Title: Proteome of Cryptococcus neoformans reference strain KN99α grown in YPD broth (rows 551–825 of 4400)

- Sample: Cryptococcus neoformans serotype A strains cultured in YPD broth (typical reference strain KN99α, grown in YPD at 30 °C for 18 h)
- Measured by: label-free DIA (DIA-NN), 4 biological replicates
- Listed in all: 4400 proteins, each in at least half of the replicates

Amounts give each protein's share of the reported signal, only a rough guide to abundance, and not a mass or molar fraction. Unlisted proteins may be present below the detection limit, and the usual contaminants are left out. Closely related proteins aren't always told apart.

Translation initiation factor SUI1 (CNAG_04054): 0.031%; Mitochondrial carrier (CNAG_02917): 0.03%; Alanine--tRNA ligase (ALA1): 0.03%; tryptophan--tRNA ligase (CNAG_04604): 0.03%; Probable electron transfer flavoprotein subunit beta (CNAG_01870): 0.03%; Solute carrier family 25 (Mitochondrial 2-oxodicarboxylate transporter), member 21 (CNAG_01752): 0.03%; SAP domain-containing protein (CNAG_01222): 0.03%; Phospho-2-dehydro-3-deoxyheptonate aldolase (CNAG_04951): 0.03%; Importin subunit alpha (CNAG_01361): 0.03%; Clathrin light chain (CNAG_04499): 0.03%; Phosphoglycerate dehydrogenase (CNAG_00774): 0.03%; Chaperone activator, variant (CNAG_00305): 0.03%.
Malate dehydrogenase (Oxaloacetate-decarboxylating) (CNAG_04326): 0.03%; Enoyl reductase (CNAG_04652): 0.029%; Translation machinery-associated protein 7 (CNAG_06930): 0.029%; Dynamin GTPase (CNAG_00565): 0.029%; Nucleolysin TIA-1/TIAR (CNAG_01413): 0.029%; Succinate-semialdehyde dehydrogenase (NADP ) (CNAG_01027): 0.029%; 26S proteasome regulatory subunit N6 (CNAG_06361): 0.029%; glycerol kinase (CNAG_01155): 0.029%; Uncharacterized protein (CNAG_04106): 0.029%; FAS1 domain-containing protein (CNAG_02685): 0.029%; CBS and PB1 domain-containing protein (CNAG_05109): 0.029%; WW domain-containing protein (CNAG_07857): 0.029%.
Importin subunit beta-1 (CNAG_00988): 0.029%; RWD domain-containing protein (CNAG_03456): 0.029%; MICOS complex subunit (CNAG_07352): 0.029%; ATP-binding cassette, sub-family E, member 1 (CNAG_00754): 0.028%; Small subunit ribosomal protein S29 (CNAG_02811): 0.028%; RNA helicase (CNAG_07676): 0.028%; Coatomer subunit gamma (CNAG_01274): 0.028%; Vesicle-associated membrane protein 4 (CNAG_05277): 0.028%; GTP-binding protein ypt2 (CNAG_02817): 0.028%; non-specific serine/threonine protein kinase (CNAG_07427): 0.028%; (2E,6E)-farnesyl diphosphate synthase (CNAG_02084): 0.028%; NADH dehydrogenase (Ubiquinone) 1 beta subcomplex 8 (CNAG_00329): 0.028%.
Cellular nucleic acid-binding protein (CNAG_01273): 0.028%; Ca3427-like PBP 2 domain-containing protein (CNAG_04749): 0.028%; Eukaryotic translation initiation factor 3 subunit L (CNAG_05105): 0.028%; Actin binding protein (CNAG_01375): 0.028%; Myosin regulatory light chain cdc4 (CNAG_00808): 0.028%; Cytoplasmic protein (CNAG_04698): 0.028%; Survival factor 1 (CNAG_00356): 0.028%; Uncharacterized protein (CNAG_01585): 0.028%; alpha-amylase (CNAG_02189): 0.028%; rRNA 2'-O-methyltransferase fibrillarin (CNAG_06919): 0.028%; Probable electron transfer flavoprotein subunit alpha (CNAG_06806): 0.027%; Sugar phosphate phosphatase (CNAG_06566): 0.027%.
phosphoribosylformylglycinamidine synthase (CNAG_04192): 0.027%; Urease accessory protein 7 (URE7): 0.027%; Bifunctional purine biosynthetic protein ADE5,7 (ADE57): 0.027%; Isomerase YbhE (CNAG_02655): 0.027%; RRM domain-containing protein (CNAG_01060): 0.027%; Haloacid dehalogenase, type II (CNAG_04067): 0.027%; Translation initiation factor 5 (CNAG_01709): 0.027%; NADH dehydrogenase (Ubiquinone) 1 alpha subcomplex 9 (CNAG_00978): 0.027%; Uncharacterized protein (CNAG_02550): 0.027%; Coatomer subunit beta' (CNAG_04074): 0.027%; Uncharacterized protein (CNAG_03959): 0.027%; Ubiquitin carboxyl-terminal hydrolase (CNAG_03109): 0.027%.
SH3 domain-containing protein (CNAG_06399): 0.027%; T-complex protein 1 subunit eta (CNAG_07346): 0.027%; isoleucine--tRNA ligase (CNAG_00238): 0.027%; Importin beta-4 subunit (CNAG_05884): 0.027%; Glycogen debranching enzyme (CNAG_04879): 0.027%; GMP synthase [glutamine-hydrolyzing] (GUA1): 0.027%; FK506-binding protein (CNAG_01148): 0.027%; phosphoribosylglycinamide formyltransferase 1 (CNAG_02795): 0.026%; NADH dehydrogenase (Ubiquinone) Fe-S protein 3 (CNAG_07177): 0.026%; cAMP-dependent protein kinase regulatory subunit (CNAG_00570): 0.026%; Carbonic anhydrase (CNAG_05144): 0.026%; aspartate--tRNA ligase (CNAG_07400): 0.026%.
Presequence translocated-associated motor subunit PAM17 (CNAG_07720): 0.026%; Short-chain dehydrogenase (CNAG_04657): 0.026%; PP2Cc protein phosphatase (CNAG_03052): 0.026%; Phosphoribosylaminoimidazole-succinocarboxamide synthase (CNAG_00143): 0.026%; Cytochrome c oxidase subunit 1 (COI): 0.026%; hydroxyacylglutathione hydrolase (CNAG_01128): 0.026%; CENP-V/GFA domain-containing protein (CNAG_04043): 0.026%; adenine phosphoribosyltransferase (CNAG_01390): 0.026%; Mannose-6-phosphate isomerase (CNAG_04312): 0.026%; H/ACA ribonucleoprotein complex subunit CBF5 (CNAG_01168): 0.026%; 26S protease regulatory subunit 10B (CNAG_04906): 0.026%; Coatomer subunit alpha (CNAG_03554): 0.026%.
NADH-quinone oxidoreductase subunit B 2 (CNAG_02266): 0.026%; Amino oxidase (CNAG_01627): 0.026%; arginine--tRNA ligase (CNAG_03457): 0.026%; Coatomer subunit epsilon (CNAG_01211): 0.026%; Proteasome subunit beta (CNAG_01957): 0.026%; Cupin 2 conserved barrel domain-containing protein (CNAG_03999): 0.026%; RNP domain-containing protein (CNAG_05013): 0.026%; Protein translocase SEC61 complex gamma subunit (CNAG_00067): 0.025%; Homoserine dehydrogenase (CNAG_04776): 0.025%; Nucleolar protein 58 (CNAG_05976): 0.025%; Glyoxylate reductase (CNAG_01777): 0.025%; Proteasome subunit alpha type (CNAG_05269): 0.025%.
Ubiquitin-conjugating enzyme E2 (CNAG_05886): 0.025%; Adenylosuccinate lyase (CNAG_03270): 0.025%; Beta-flanking protein (CNAG_04566): 0.025%; Stress-response A/B barrel domain-containing protein (CNAG_01822): 0.025%; Mitochondrial import receptor subunit tom22 (CNAG_04844): 0.025%; Rab family protein (CNAG_02289): 0.025%, found in 3 of 4; Acylpyruvate hydrolase (CNAG_04690): 0.025%; Adenylyl cyclase-associated protein (CNAG_05218): 0.025%; HMG box domain-containing protein (CNAG_06949): 0.025%; Cytoplasmic protein (CNAG_02726): 0.025%; protein-ribulosamine 3-kinase (CNAG_02542): 0.025%; Ubiquitin carboxyl-terminal hydrolase (CNAG_00180): 0.025%.
Protein transport protein SEC31 (CNAG_04803): 0.025%; Carboxypeptidase (CNAG_06640): 0.025%; Translation initiation factor 2 subunit 2 (CNAG_02486): 0.025%; Calcium-binding protein NCS-1 (CNAG_03370): 0.025%; Acetyl-coenzyme A synthetase (CNAG_00797): 0.025%; F-type H+-transporting ATPase subunit epsilon (CNAG_00894): 0.025%; Eukaryotic peptide chain release factor GTP-binding subunit (CNAG_05826): 0.025%; Ornithine aminotransferase (CNAG_05134): 0.024%; WW domain-containing protein (CNAG_07887): 0.024%; Alpha-soluble NSF attachment protein (CNAG_04401): 0.024%; Enhancer of mRNA-decapping protein 4 (CNAG_04954): 0.024%; peptidyl-tRNA hydrolase (CNAG_04384): 0.024%.
Mitochondrial import inner membrane translocase subunit (CNAG_05844): 0.024%; UBA/TS-N domain-containing protein (CNAG_02568): 0.024%; Long-chain acyl-CoA synthetase (CNAG_04485): 0.024%; Small subunit ribosomal protein S19 (CNAG_02709): 0.024%; Eukaryotic translation initiation factor 3 subunit A (TIF32): 0.024%; CAMK/CAMK1/CAMK1-RCK protein kinase (CNAG_00130): 0.024%; Inosine triphosphate pyrophosphatase (CNAG_00316): 0.024%; D-lactate dehydrogenase (cytochrome) (CNAG_01485): 0.024%; Cytoplasmic protein (CNAG_03410): 0.024%; Homoserine kinase (THR1): 0.024%; Pyruvate dehydrogenase X component (CNAG_03509): 0.024%; Adenylyl-sulfate kinase (CNAG_02202): 0.024%.
MRS7 family protein (CNAG_01770): 0.024%; Dynamin GTPase (CNAG_01655): 0.024%; cysteine desulfurase (CNAG_01442): 0.024%; Uncharacterized protein (CNAG_04257): 0.024%; Endoplasmic reticulum protein (CNAG_02473): 0.024%; Kynurenine aminotransferase (CNAG_00026): 0.024%; Uncharacterized protein (CNAG_00409): 0.024%; NADH dehydrogenase (Ubiquinone) flavoprotein 2 (CNAG_01470): 0.023%; Leukotriene A-4 hydrolase/aminopeptidase (CNAG_02076): 0.023%; acetyl-CoA C-acetyltransferase (CNAG_02918): 0.023%; CCT-beta (CNAG_00447): 0.023%; Manganese/iron superoxide dismutase C-terminal domain-containing protein (CNAG_02421): 0.023%.
Uncharacterized protein (CNAG_06406): 0.023%; Sulfate adenylyltransferase (MET3): 0.023%; Sterol 24-C-methyltransferase (CNAG_03819): 0.023%; Uncharacterized protein (CNAG_05265): 0.023%; V-type proton ATPase subunit C (CNAG_07590): 0.023%; Translation machinery-associated protein 22 (CNAG_02482): 0.023%; CENP-V/GFA domain-containing protein (CNAG_04206): 0.023%; 6-phosphogluconolactonase (CNAG_01216): 0.023%; Elongation factor 3 (CNAG_00104): 0.023%; Peptidyl-prolyl cis-trans isomerase (CNAG_03486): 0.023%; U6 snRNA-associated Sm-like protein LSm3 (LSM3): 0.023%; Adrenodoxin-type ferredoxin (CNAG_03589): 0.023%.
NADH dehydrogenase (Ubiquinone) Fe-S protein 6 (CNAG_06138): 0.023%; Mitochondrial import inner membrane translocase subunit TIM50 (CNAG_00533): 0.023%; RNA helicase (CNAG_01548): 0.023%; D-lactate dehydratase (CNAG_01686): 0.023%; Short-chain dehydrogenase (CNAG_06764): 0.023%; Endoplasmic reticulum protein (CNAG_02753): 0.023%; 3-hydroxyisobutyryl-CoA hydrolase (CNAG_00311): 0.023%; CMGC/GSK protein kinase (CNAG_06730): 0.023%; histidine--tRNA ligase (CNAG_01544): 0.023%; Mitochondrial import inner membrane translocase subunit TIM44 (CNAG_06630): 0.023%; Small subunit ribosomal protein S23 (CNAG_03127): 0.022%; Nucleolar protein 56 (CNAG_02209): 0.022%.
2-oxoadipate dioxygenase/decarboxylase (CNAG_06294): 0.022%; Synaptobrevin homolog YKT6 (CNAG_07570): 0.022%; valine--tRNA ligase (CNAG_07473): 0.022%; UV excision repair protein RAD23 (CNAG_00772): 0.022%; U6 snRNA-associated Sm-like protein LSm7 (CNAG_05241): 0.022%; Cysteine synthase (CNAG_05028): 0.022%; 26S protease regulatory subunit 7 (CNAG_07719): 0.022%; Ubiquinone biosynthesis O-methyltransferase, mitochondrial (COQ3): 0.022%; RNA-binding protein with serine-rich domain 1 (CNAG_02995): 0.022%; NAD(P)H-hydrate epimerase (CNAG_00920): 0.022%; Fimbrin (CNAG_04738): 0.022%; peptidylprolyl isomerase (CNAG_02309): 0.022%.
Arginosuccinase (CNAG_02825): 0.022%; Transcription elongation factor SPT5 (CNAG_00641): 0.022%; Cytochrome c oxidase assembly protein subunit 17 (CNAG_05573): 0.022%; Pre-mRNA-processing factor 19 (CNAG_01733): 0.022%; Protein phosphatase 2 (Formerly 2A), regulatory subunit A (CNAG_07914): 0.022%; Deoxyuridine 5'-triphosphate nucleotidohydrolase (CNAG_06141): 0.022%; Het-c2 protein (CNAG_01958): 0.022%; ATP phosphoribosyltransferase (CNAG_01021): 0.022%; Uncharacterized protein (CNAG_00485): 0.021%; Histidine biosynthesis trifunctional protein (CNAG_06830): 0.021%; Antiphagocytic protein 1 (CNAG_06574): 0.021%; Mitochondrial zinc maintenance protein 1, mitochondrial (CNAG_01089): 0.021%.
Proteasome subunit alpha type (CNAG_05475): 0.021%; RNA-binding protein Musashi (CNAG_06474): 0.021%; Protein transport protein sec16 (CNAG_00148): 0.021%; Trehalose synthase (CNAG_03113): 0.021%; Protein YOP1 (CNAG_01031): 0.021%; Uncharacterized protein (CNAG_04027): 0.021%; Uracil phosphoribosyltransferase (CNAG_02337): 0.021%; Mitochondrial import receptor subunit TOM20 (CNAG_03439): 0.021%; Methionine aminopeptidase 2 (CNAG_03289): 0.021%; Protein transport protein SEC23 (CNAG_04684): 0.021%; Mannose-6-phosphate isomerase (CNAG_04744): 0.021%; Bola-like protein (CNAG_03927): 0.021%.
RNA helicase (CNAG_04362): 0.021%; DNA-directed RNA polymerase I, II, and III subunit RPABC4 (CNAG_07424): 0.021%; Translation initiation factor aIF-2 (CNAG_03606): 0.021%; Zuotin (CNAG_04976): 0.021%; Actin cytoskeleton-regulatory complex protein PAN1 (CNAG_07718): 0.021%; Serine/threonine-protein phosphatase (CNAG_03706): 0.021%; E3 ubiquitin ligase complex SCF subunit (CNAG_00829): 0.021%; ATP-dependent Clp protease ATP-binding subunit ClpB (CNAG_03347): 0.02%; T-complex protein 1 subunit delta (CNAG_03459): 0.02%; Cytochrome c oxidase assembly factor 3 (CNAG_00471): 0.02%; Secondary thiamine-phosphate synthase enzyme (CNAG_00400): 0.02%, found in 3 of 4; RRM domain-containing protein (CNAG_00410): 0.02%.
Mitochondrial import inner membrane translocase subunit (CNAG_01397): 0.02%; Dolichyl-diphosphooligosaccharide--protein glycosyltransferase subunit 1 (CNAG_04715): 0.02%; Cell division control protein 42 homolog (CNAG_05348): 0.02%; Aminomethyltransferase (CNAG_02818): 0.02%; Small subunit ribosomal protein S5 (CNAG_05764): 0.02%; 26S protease regulatory subunit 6A-B (CNAG_06153): 0.02%; Uncharacterized protein (CNAG_02422): 0.02%; Ubiquitin-conjugating enzyme E2 35 (CNAG_02148): 0.02%; Large ribosomal subunit protein uL11m (CNAG_03693): 0.02%; 26S proteasome regulatory subunit N12 (CNAG_03721): 0.02%; Protein transporter SEC13 (CNAG_04194): 0.02%; Ubiquitin-like protein Nedd8 (CNAG_02827): 0.02%.
NifU-like protein c (CNAG_03395): 0.02%; Cytochrome c oxidase assembly factor 6 (CNAG_02905): 0.02%; Uncharacterized protein (CNAG_05309): 0.02%; 2-methoxy-6-polyprenyl-1,4-benzoquinol methylase, mitochondrial (COQ5): 0.02%; Staphylococcal nuclease domain-containing protein 1 (CNAG_03742): 0.02%; Translation initiation factor 4E (CNAG_01833): 0.02%; Coatomer subunit beta (CNAG_03299): 0.02%; Acetyl-CoA acyltransferase 2 (CNAG_00524): 0.02%; Uncharacterized protein (CNAG_01092): 0.02%; Ribonucleoside-diphosphate reductase (CNAG_02208): 0.02%; BAR domain-containing protein (CNAG_04002): 0.019%; Peptide chain release factor 1 (CNAG_02948): 0.019%.
Phosphoribosylaminoimidazole carboxylase (ADE2): 0.019%; Cytoplasmic protein (CNAG_01780): 0.019%; 26S protease regulatory subunit 4 (CNAG_02239): 0.019%; ubiquitinyl hydrolase 1 (CNAG_05650): 0.019%; Importin beta-2 subunit (CNAG_02457): 0.019%; Grx4 family monothiol glutaredoxin (CNAG_02950): 0.019%; Alcohol dehydrogenase (NADP ) (CNAG_02903): 0.019%; Uncharacterized protein (CNAG_02360): 0.019%; V-type H-transporting ATPase subunit E (CNAG_00560): 0.019%; Endoribonuclease L-PSP (CNAG_03084): 0.019%; Nuclear segregation protein Bfr1 (CNAG_02404): 0.019%; Large ribosomal subunit protein mL46 (CNAG_02842): 0.019%.
WD-repeat protein (CNAG_01547): 0.019%; Multifunctional tryptophan biosynthesis protein (TRP1): 0.019%; Probable eukaryotic translation initiation factor 4H (TIF3): 0.019%; Oxysterol binding protein (CNAG_06594): 0.019%; Large subunit ribosomal protein L13 (CNAG_03810): 0.019%; ADF-H domain-containing protein (CNAG_05246): 0.019%; Actin-related protein 2/3 complex subunit (CNAG_05878): 0.019%; Aldehyde dehydrogenase (CNAG_02377): 0.019%; 26S protease regulatory subunit 8 (CNAG_04666): 0.019%; Eukaryotic translation initiation factor 3 subunit J (HCR1): 0.018%; phenylalanine--tRNA ligase (CNAG_02763): 0.018%; Homoaconitase, mitochondrial (CNAG_02565): 0.018%.
Cytochrome c oxidase subunit 5b (CNAG_05132): 0.018%; Elongation factor G, mitochondrial (MEF1): 0.018%; H/ACA ribonucleoprotein complex subunit NOP10 (CNAG_01049): 0.018%; 26S proteasome regulatory subunit N11 (CNAG_07028): 0.018%; Acetyltransferase (CNAG_04383): 0.018%; CCR4-NOT transcription complex subunit 1 (CNAG_02936): 0.018%; Hydroxymethylglutaryl-CoA synthase (CNAG_03311): 0.018%; 26S proteasome regulatory subunit N7 (CNAG_06899): 0.018%; Actin-related protein 2/3 complex subunit 3 (CNAG_04765): 0.018%; methionine--tRNA ligase (CNAG_01305): 0.018%; CCR4-NOT transcription complex subunit 2 (CNAG_01852): 0.018%.